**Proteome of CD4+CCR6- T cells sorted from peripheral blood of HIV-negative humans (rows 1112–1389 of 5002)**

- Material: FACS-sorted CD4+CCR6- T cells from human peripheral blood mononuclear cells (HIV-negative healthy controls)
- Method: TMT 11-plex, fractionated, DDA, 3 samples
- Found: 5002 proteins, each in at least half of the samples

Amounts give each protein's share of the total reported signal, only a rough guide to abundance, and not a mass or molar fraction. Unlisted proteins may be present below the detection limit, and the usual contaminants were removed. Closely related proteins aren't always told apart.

Rank	Symbol	Accession	Protein	Abundance (%)
1112	COL6A1	P12109	Collagen alpha-1(VI) chain	0.018
1113	RSU1	Q15404	Ras suppressor protein 1	0.018
1114	DCXR	Q7Z4W1	L-xylulose reductase	0.018
1115	PPID	Q08752	Peptidyl-prolyl cis-trans isomerase D	0.018
1116	RANBP1	P43487	Ran-specific GTPase-activating protein	0.018
1117	CYRIB	Q9NUQ9	CYFIP-related Rac1 interactor B	0.018
1118	NUP50	Q9UKX7	Nuclear pore complex protein Nup50	0.018
1119	COPS5	Q92905	COP9 signalosome complex subunit 5	0.018
1120	RPS5	P46782	Small ribosomal subunit protein uS7	0.018
1121	PLIN3	O60664	Perilipin-3	0.018
1122	ATP2B4	P23634	Plasma membrane calcium-transporting ATPase 4	0.018
1123	DNAJA2	O60884	DnaJ homolog subfamily A member 2	0.018
1124	EDF1	O60869	Endothelial differentiation-related factor 1	0.018
1125	PPP6R1	Q9UPN7	Serine/threonine-protein phosphatase 6 regulatory subunit 1	0.018
1126	ATP6V1B2	P21281	V-type proton ATPase subunit B, brain isoform	0.018
1127	ASAH1	Q13510	Acid ceramidase	0.018
1128	PRPF3	O43395	U4/U6 small nuclear ribonucleoprotein Prp3	0.018
1129	SUPT6H	Q7KZ85	Transcription elongation factor SPT6	0.018
1130	RBM22	Q9NW64	Pre-mRNA-splicing factor RBM22	0.018
1131	PSMB3	P49720	Proteasome subunit beta type-3	0.018
1132	KIF2A	O00139	Kinesin-like protein KIF2A	0.018
1133	ACADS	P16219	Short-chain specific acyl-CoA dehydrogenase, mitochondrial	0.017
1134	DDX60	Q8IY21	Probable ATP-dependent RNA helicase DDX60	0.017
1135	EIF3F	O00303	Eukaryotic translation initiation factor 3 subunit F	0.017
1136	RBM12	Q9NTZ6	RNA-binding protein 12	0.017
1137	THOC2	Q8NI27	THO complex subunit 2	0.017
1138	WDR5	P61964	WD repeat-containing protein 5	0.017
1139	NUDT5	Q9UKK9	ADP-sugar pyrophosphatase	0.017
1140	PPIH	O43447	Peptidyl-prolyl cis-trans isomerase H	0.017
1141	SMU1	Q2TAY7	WD40 repeat-containing protein SMU1	0.017
1142	PIN1	Q13526	Peptidyl-prolyl cis-trans isomerase NIMA-interacting 1	0.017
1143	USP24	Q9UPU5	Ubiquitin carboxyl-terminal hydrolase 24	0.017
1144	NDRG1	Q92597	Protein NDRG1	0.017
1145	LMAN1	P49257	Protein ERGIC-53	0.017
1146	ANKFY1	Q9P2R3	Rabankyrin-5	0.017
1147	SHMT2	P34897	Serine hydroxymethyltransferase, mitochondrial	0.017
1148	SEC23A	Q15436	Protein transport protein Sec23A	0.017
1149	MT-CO2	P00403	Cytochrome c oxidase subunit 2	0.017
1150	RPL37A	P61513	Large ribosomal subunit protein eL43	0.017
1151	CLTA	P09496	Clathrin light chain A	0.017
1152	HEBP2	Q9Y5Z4	Heme-binding protein 2	0.017
1153	RBM8A	Q9Y5S9	RNA-binding protein 8A	0.017
1154	NDUFV2	P19404	NADH dehydrogenase [ubiquinone] flavoprotein 2, mitochondrial	0.017
1155	ARF4	P18085	ADP-ribosylation factor 4	0.017
1156	ARID1A	O14497	AT-rich interactive domain-containing protein 1A	0.017
1157	PPP1R2	P41236	Protein phosphatase inhibitor 2	0.017
1158	ACOT9	Q9Y305	Acyl-coenzyme A thioesterase 9, mitochondrial	0.017
1159	UFD1	Q92890	Ubiquitin recognition factor in ER-associated degradation protein 1	0.017
1160	HADH	Q16836	Hydroxyacyl-coenzyme A dehydrogenase, mitochondrial	0.017
1161	SLTM	Q9NWH9	SAFB-like transcription modulator	0.017
1162	RAD21	O60216	Double-strand-break repair protein rad21 homolog	0.017
1163	HTATSF1	O43719	17S U2 SnRNP complex component HTATSF1	0.017
1164	GNG2	P59768	Guanine nucleotide-binding protein G(I)/G(S)/G(O) subunit gamma-2	0.017
1165	TRNT1	Q96Q11	CCA tRNA nucleotidyltransferase 1, mitochondrial	0.017
1166	DDX39B	Q13838	Spliceosome RNA helicase DDX39B	0.017
1167	WIPF1	O43516	WAS/WASL-interacting protein family member 1	0.017
1168	ECI1	P42126	Enoyl-CoA delta isomerase 1, mitochondrial	0.017
1169	PRP4K	Q13523	Serine/threonine-protein kinase PRP4 homolog	0.017
1170	EDC4	Q6P2E9	Enhancer of mRNA-decapping protein 4	0.017
1171	ROCK1	Q13464	Rho-associated protein kinase 1	0.017
1172	IDH3G	P51553	Isocitrate dehydrogenase [NAD] subunit gamma, mitochondrial	0.017
1173	STT3A	P46977	Dolichyl-diphosphooligosaccharide--protein glycosyltransferase subunit STT3A	0.017
1174	AP2M1	Q96CW1	AP-2 complex subunit mu	0.017
1175	GFPT1	Q06210	Glutamine--fructose-6-phosphate aminotransferase [isomerizing] 1	0.017
1176	GPX1	P07203	Glutathione peroxidase 1	0.017
1177	NT5C	Q8TCD5	5'(3')-deoxyribonucleotidase, cytosolic type	0.017
1178	CSDE1	O75534	Cold shock domain-containing protein E1	0.017
1179	TARDBP	Q13148	TAR DNA-binding protein 43	0.017
1180	HBB	P68871	Hemoglobin subunit beta	0.017
1181	ENO2	P09104	Gamma-enolase	0.017
1182	H3-7	Q5TEC6	Histone H3-7	0.017
1183	MIF	P14174	Macrophage migration inhibitory factor	0.017
1184	SAFB2	Q14151	Scaffold attachment factor B2	0.017
1185	YY1	P25490	Transcriptional repressor protein YY1	0.016
1186	COL1A2	P08123	Collagen alpha-2(I) chain	0.016
1187	VTA1	Q9NP79	Vacuolar protein sorting-associated protein VTA1 homolog	0.016
1188	UNC13D	Q70J99	Protein unc-13 homolog D	0.016
1189	AP1M1	Q9BXS5	AP-1 complex subunit mu-1	0.016
1190	USP39	Q53GS9	Ubiquitin carboxyl-terminal hydrolase 39	0.016
1191	GMFB	P60983	Glia maturation factor beta	0.016
1192	PPIL3	Q9H2H8	Peptidyl-prolyl cis-trans isomerase-like 3	0.016
1193	CBFB	Q13951	Core-binding factor subunit beta	0.016
1194	TXNRD1	Q16881	Thioredoxin reductase 1, cytoplasmic	0.016
1195	MAP2K3	P46734	Dual specificity mitogen-activated protein kinase kinase 3	0.016
1196	UQCRFS1	P47985	Cytochrome b-c1 complex subunit Rieske, mitochondrial	0.016
1197	HIBCH	Q6NVY1	3-hydroxyisobutyryl-CoA hydrolase, mitochondrial	0.016
1198	REEP5	Q00765	Receptor expression-enhancing protein 5	0.016
1199	EIF4G2	P78344	Eukaryotic translation initiation factor 4 gamma 2	0.016
1200	GLRX	P35754	Glutaredoxin-1	0.016
1201	MAPK3	P27361	Mitogen-activated protein kinase 3	0.016
1202	TKFC	Q3LXA3	Triokinase/FMN cyclase	0.016
1203	GOT1	P17174	Aspartate aminotransferase, cytoplasmic	0.016
1204	GLRX3	O76003	Glutaredoxin-3	0.016
1205	PPIL1	Q9Y3C6	Peptidyl-prolyl cis-trans isomerase-like 1	0.016
1206	TXNDC5	Q8NBS9	Thioredoxin domain-containing protein 5	0.016
1207	CYB5R1	Q9UHQ9	NADH-cytochrome b5 reductase 1	0.016
1208	RASGRP2	Q7LDG7	RAS guanyl-releasing protein 2	0.016
1209	BUD31	P41223	Protein BUD31 homolog	0.016
1210	METAP2	P50579	Methionine aminopeptidase 2	0.016
1211	SH3GLB2	Q9NR46	Endophilin-B2	0.016
1212	LNPEP	Q9UIQ6	Leucyl-cystinyl aminopeptidase	0.016
1213	HLA-F	P30511	HLA class I histocompatibility antigen, alpha chain F	0.016
1214	SERPINA1	P01009	Alpha-1-antitrypsin	0.016
1215	ARHGAP15	Q53QZ3	Rho GTPase-activating protein 15	0.016
1216	UBA3	Q8TBC4	NEDD8-activating enzyme E1 catalytic subunit	0.016
1217	RASSF2	P50749	Ras association domain-containing protein 2	0.016
1218	ELOC	Q15369	Elongin-C	0.016
1219	KGD4	P82909	Alpha-ketoglutarate dehydrogenase component 4	0.016
1220	PRPS1	P60891	Ribose-phosphate pyrophosphokinase 1	0.016
1221	PRPF31	Q8WWY3	U4/U6 small nuclear ribonucleoprotein Prp31	0.016
1222	APOC3	P02656	Apolipoprotein C-III	0.016
1223	TXNL1	O43396	Thioredoxin-like protein 1	0.016
1224	HMGN4	O00479	High mobility group nucleosome-binding domain-containing protein 4	0.016
1225	CLTB	P09497	Clathrin light chain B	0.016
1226	RPA3	P35244	Replication protein A 14 kDa subunit	0.016
1227	PTPN11	Q06124	Tyrosine-protein phosphatase non-receptor type 11	0.016
1228	IK	Q13123	Protein Red	0.016
1229	CRYBG1	Q9Y4K1	Beta/gamma crystallin domain-containing protein 1	0.016
1230	AKR7A2	O43488	Aflatoxin B1 aldehyde reductase member 2	0.016
1231	DNM1L	O00429	Dynamin-1-like protein	0.016
1232	PSMD8	P48556	26S proteasome non-ATPase regulatory subunit 8	0.016
1233	SSR4	P51571	Translocon-associated protein subunit delta	0.015
1234	YWHAG	P61981	14-3-3 protein gamma	0.015
1235	GCLC	P48506	Glutamate--cysteine ligase catalytic subunit	0.015
1236	RANBP3	Q9H6Z4	Ran-binding protein 3	0.015
1237	MTREX	P42285	Exosome RNA helicase MTR4	0.015
1238	CD6	P30203	T-cell differentiation antigen CD6	0.015
1239	ATP5MG	O75964	ATP synthase F(0) complex subunit g, mitochondrial	0.015
1240	WASF2	Q9Y6W5	Actin-binding protein WASF2	0.015
1241	ARHGEF18	Q6ZSZ5	Rho guanine nucleotide exchange factor 18	0.015
1242	GNAS	Q5JWF2	Guanine nucleotide-binding protein G(s) subunit alpha isoforms XLas	0.015
1243	CDK5RAP3	Q96JB5	CDK5 regulatory subunit-associated protein 3	0.015
1244	PMM2	O15305	Phosphomannomutase 2	0.015
1245	CPSF1	Q10570	Cleavage and polyadenylation specificity factor subunit 1	0.015
1246	SRPRA	P08240	Signal recognition particle receptor subunit alpha	0.015
1247	BLMH	Q13867	Bleomycin hydrolase	0.015
1248	SMARCA2	P51531	SWI/SNF-related matrix-associated actin-dependent regulator of chromatin subfamily A member 2	0.015
1249	EIF5	P55010	Eukaryotic translation initiation factor 5	0.015
1250	STK24	Q9Y6E0	Serine/threonine-protein kinase 24	0.015
1251	PPP3R1	P63098	Calcineurin subunit B type 1	0.015
1252	GMPR2	Q9P2T1	GMP reductase 2	0.015
1253	EIF3J	O75822	Eukaryotic translation initiation factor 3 subunit J	0.015
1254	FASN	P49327	Fatty acid synthase	0.015
1255	ALDH16A1	Q8IZ83	Aldehyde dehydrogenase family 16 member A1	0.015
1256	PRKCA	P17252	Protein kinase C alpha type	0.015
1257	COPS3	Q9UNS2	COP9 signalosome complex subunit 3	0.015
1258	EPS15	P42566	Epidermal growth factor receptor substrate 15	0.015
1259	PPP5C	P53041	Serine/threonine-protein phosphatase 5	0.015
1260	CD3G	P09693	T-cell surface glycoprotein CD3 gamma chain	0.015
1261	MMUT	P22033	Methylmalonyl-CoA mutase, mitochondrial	0.015
1262	PBRM1	Q86U86	Protein polybromo-1	0.015
1263	NIT2	Q9NQR4	Omega-amidase NIT2	0.015
1264	QDPR	P09417	Dihydropteridine reductase	0.015
1265	EIF5B	O60841	Eukaryotic translation initiation factor 5B	0.015
1266	NDUFB9	Q9Y6M9	NADH dehydrogenase [ubiquinone] 1 beta subcomplex subunit 9	0.015
1267	DYNC1I2	Q13409	Cytoplasmic dynein 1 intermediate chain 2	0.015
1268	SMAP	O00193	Small acidic protein	0.015
1269	ECHDC1	Q9NTX5	Ethylmalonyl-CoA decarboxylase	0.015
1270	WDR82	Q6UXN9	WD repeat-containing protein 82	0.015
1271	HLA-B	P01889	HLA class I histocompatibility antigen, B alpha chain	0.015
1272	PNPT1	Q8TCS8	Polyribonucleotide nucleotidyltransferase 1, mitochondrial	0.015
1273	RBM17	Q96I25	Splicing factor 45	0.014
1274	ERP44	Q9BS26	Endoplasmic reticulum resident protein 44	0.014
1275	RBBP4	Q09028	Histone-binding protein RBBP4	0.014
1276	NCBP2	P52298	Nuclear cap-binding protein subunit 2	0.014
1277	SH2D1A	O60880	SH2 domain-containing protein 1A	0.014
1278	MAT2A	P31153	S-adenosylmethionine synthase isoform type-2	0.014
1279	BTF3	P20290	Transcription factor BTF3	0.014
1280	PPWD1	Q96BP3	Peptidylprolyl isomerase domain and WD repeat-containing protein 1	0.014
1281	CUL2	Q13617	Cullin-2	0.014
1282	MAPK14	Q16539	Mitogen-activated protein kinase 14	0.014
1283	AP3B1	O00203	AP-3 complex subunit beta-1	0.014
1284	PFDN5	Q99471	Prefoldin subunit 5	0.014
1285	ACO1	P21399	Cytoplasmic aconitate hydratase	0.014
1286	DGLUCY	Q7Z3D6	D-glutamate cyclase, mitochondrial	0.014
1287	DSP	P15924	Desmoplakin	0.014
1288	PRRC2C	Q9Y520	Protein PRRC2C	0.014
1289	IAH1	Q2TAA2	Isoamyl acetate-hydrolyzing esterase 1 homolog	0.014
1290	PTER	Q96BW5	N-acetyltaurine hydrolase	0.014
1291	DNMT1	P26358	DNA (cytosine-5)-methyltransferase 1	0.014
1292	EEFSEC	P57772	Selenocysteine-specific elongation factor	0.014
1293	PDLIM1	O00151	PDZ and LIM domain protein 1	0.014
1294	UBE2M	P61081	NEDD8-conjugating enzyme Ubc12	0.014
1295	LRP1	Q07954	Prolow-density lipoprotein receptor-related protein 1	0.014
1296	CAPRIN1	Q14444	Caprin-1	0.014
1297	TBC1D15	Q8TC07	TBC1 domain family member 15	0.014
1298	GNL1	P36915	Guanine nucleotide-binding protein-like 1	0.014
1299	PYHIN1	Q6K0P9	Pyrin and HIN domain-containing protein 1	0.014
1300	MRPL11	Q9Y3B7	Large ribosomal subunit protein uL11m	0.014
1301	MTCH2	Q9Y6C9	Mitochondrial carrier homolog 2	0.014
1302	SEPTIN5	Q99719	Septin-5	0.014
1303	TECR	Q9NZ01	Very-long-chain enoyl-CoA reductase	0.014
1304	RRBP1	Q9P2E9	Ribosome-binding protein 1	0.014
1305	BCAT2	O15382	Branched-chain-amino-acid aminotransferase, mitochondrial	0.014
1306	STK26	Q9P289	Serine/threonine-protein kinase 26	0.014
1307	RAC1	P63000	Ras-related C3 botulinum toxin substrate 1	0.014
1308	NAPRT	Q6XQN6	Nicotinate phosphoribosyltransferase	0.014
1309	TNPO1	Q92973	Transportin-1	0.014
1310	FUBP3	Q96I24	Far upstream element-binding protein 3	0.014
1311	RPS6KA1	Q15418	Ribosomal protein S6 kinase alpha-1	0.014
1312	NUP133	Q8WUM0	Nuclear pore complex protein Nup133	0.014
1313	EMD	P50402	Emerin	0.014
1314	MYCBP2	O75592	E3 ubiquitin-protein ligase MYCBP2	0.014
1315	FKBP1A	P62942	Peptidyl-prolyl cis-trans isomerase FKBP1A	0.014
1316	RNMT	O43148	mRNA cap guanine-N(7) methyltransferase	0.014
1317	ACADSB	P45954	Short/branched chain specific acyl-CoA dehydrogenase, mitochondrial	0.014
1318	FDPS	P14324	Farnesyl pyrophosphate synthase	0.014
1319	CHMP2A	O43633	Charged multivesicular body protein 2a	0.014
1320	TRIM21	P19474	E3 ubiquitin-protein ligase TRIM21	0.014
1321	PSMD10	O75832	26S proteasome non-ATPase regulatory subunit 10	0.014
1322	TPD52L2	O43399	Tumor protein D54	0.014
1323	ISG20	Q96AZ6	Interferon-stimulated gene 20 kDa protein	0.014
1324	STAT6	P42226	Signal transducer and activator of transcription 6	0.014
1325	GUSB	P08236	Beta-glucuronidase	0.014
1326	PFDN2	Q9UHV9	Prefoldin subunit 2	0.014
1327	TIAL1	Q01085	Nucleolysin TIAR	0.014
1328	TPD52	P55327	Tumor protein D52	0.014
1329	NCBP1	Q09161	Nuclear cap-binding protein subunit 1	0.014
1330	PRRC1	Q96M27	Protein PRRC1	0.014
1331	PDPR	Q8NCN5	Pyruvate dehydrogenase phosphatase regulatory subunit, mitochondrial	0.014
1332	CTNNBL1	Q8WYA6	Beta-catenin-like protein 1	0.014
1333	PPM1G	O15355	Protein phosphatase 1G	0.014
1334	COX7A2L	O14548	Cytochrome c oxidase subunit 7A2-like, mitochondrial	0.013
1335	GMPS	P49915	GMP synthase [glutamine-hydrolyzing]	0.013
1336	SGSH	P51688	N-sulphoglucosamine sulphohydrolase	0.013
1337	SASH3	O75995	SAM and SH3 domain-containing protein 3	0.013
1338	STT3B	Q8TCJ2	Dolichyl-diphosphooligosaccharide--protein glycosyltransferase subunit STT3B	0.013
1339	VRK1	Q99986	Serine/threonine-protein kinase VRK1	0.013
1340	PCYT1A	P49585	Choline-phosphate cytidylyltransferase A	0.013
1341	FKBP2	P26885	Peptidyl-prolyl cis-trans isomerase FKBP2	0.013
1342	ARHGEF2	Q92974	Rho guanine nucleotide exchange factor 2	0.013
1343	FNTA	P49354	Protein farnesyltransferase/geranylgeranyltransferase type-1 subunit alpha	0.013
1344	TSTD1	Q8NFU3	Thiosulfate:glutathione sulfurtransferase	0.013
1345	BAX	Q07812	Apoptosis regulator BAX	0.013
1346	TTC1	Q99614	Tetratricopeptide repeat protein 1	0.013
1347	VPS29	Q9UBQ0	Vacuolar protein sorting-associated protein 29	0.013
1348	QARS1	P47897	Glutamine--tRNA ligase	0.013
1349	GET3	O43681	ATPase GET3	0.013
1350	SF3B6	Q9Y3B4	Splicing factor 3B subunit 6	0.013
1351	DNAJC13	O75165	DnaJ homolog subfamily C member 13	0.013
1352	PDLIM2	Q96JY6	PDZ and LIM domain protein 2	0.013
1353	ACAT2	Q9BWD1	Acetyl-CoA acetyltransferase, cytosolic	0.013
1354	NPLOC4	Q8TAT6	Nuclear protein localization protein 4 homolog	0.013
1355	EEA1	Q15075	Early endosome antigen 1	0.013
1356	GNAI3	P08754	Guanine nucleotide-binding protein G(i) subunit alpha-3	0.013
1357	NDUFAF4	Q9P032	NADH dehydrogenase [ubiquinone] 1 alpha subcomplex assembly factor 4	0.013
1358	FLOT1	O75955	Flotillin-1	0.013
1359	RPS28	P62857	Small ribosomal subunit protein eS28	0.013
1360	ARMT1	Q9H993	Damage-control phosphatase ARMT1	0.013
1361	UBAP2L	Q14157	Ubiquitin-associated protein 2-like	0.013
1362	COPS6	Q7L5N1	COP9 signalosome complex subunit 6	0.013
1363	DIDO1	Q9BTC0	Death-inducer obliterator 1	0.013
1364	PRCP	P42785	Lysosomal Pro-X carboxypeptidase	0.013
1365	SRSF4	Q08170	Serine/arginine-rich splicing factor 4	0.013
1366	MYH14	Q7Z406	Myosin-14	0.013
1367	COPZ1	P61923	Coatomer subunit zeta-1	0.013
1368	XPC	Q01831	DNA repair protein complementing XP-C cells	0.013
1369	NDUFA13	Q9P0J0	NADH dehydrogenase [ubiquinone] 1 alpha subcomplex subunit 13	0.013
1370	NOP2	P46087	28S rRNA (cytosine(4447)-C(5))-methyltransferase	0.013
1371	GGH	Q92820	Gamma-glutamyl hydrolase	0.013
1372	MRPL12	P52815	Large ribosomal subunit protein bL12m	0.013
1373	NUP107	P57740	Nuclear pore complex protein Nup107	0.013
1374	PARP4	Q9UKK3	Protein mono-ADP-ribosyltransferase PARP4	0.013
1375	ITGA6	P23229	Integrin alpha-6	0.013
1376	CNBP	P62633	CCHC-type zinc finger nucleic acid binding protein	0.013
1377	STING1	Q86WV6	Stimulator of interferon genes protein	0.013
1378	G3BP1	Q13283	Ras GTPase-activating protein-binding protein 1	0.013
1379	SPN	P16150	Leukosialin	0.013
1380	TRBC1	P01850	T cell receptor beta constant 1	0.013
1381	SRP54	P61011	Signal recognition particle subunit SRP54	0.013
1382	TAOK3	Q9H2K8	Serine/threonine-protein kinase TAO3	0.013
1383	ENO3	P13929	Beta-enolase	0.013
1384	ETFDH	Q16134	Electron transfer flavoprotein-ubiquinone oxidoreductase, mitochondrial	0.013
1385	LEMD2	Q8NC56	LEM domain-containing protein 2	0.013
1386	METAP1	P53582	Methionine aminopeptidase 1	0.013
1387	USP15	Q9Y4E8	Ubiquitin carboxyl-terminal hydrolase 15	0.013
1388	NUP160	Q12769	Nuclear pore complex protein Nup160	0.013
1389	TRAP1	Q12931	Heat shock protein 75 kDa, mitochondrial	0.013